== Clostridioides difficile RNA polymerase sigma factor SigA (sigA1) ==

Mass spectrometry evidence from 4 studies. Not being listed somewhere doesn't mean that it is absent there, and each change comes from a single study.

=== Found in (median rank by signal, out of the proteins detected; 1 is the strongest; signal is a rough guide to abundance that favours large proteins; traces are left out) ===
* cultured cells (Clostridioides difficile with Agathobacter rectalis) | no. 290 of 1700 (1 study)
* cultured cells | no. 520 of 1600 (3 studies, 510 to 580)

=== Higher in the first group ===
* Clostridioides difficile 630 grown anaerobically in mGAM medium; co-culture with Agathobacter rectalis vs mono-culture: 2x (n=4)
* spores of Clostridioides difficile 630 vs vegetative cells of Clostridioides difficile 630 grown in culture; spores vs vegetative cells: 2.2x (n=3)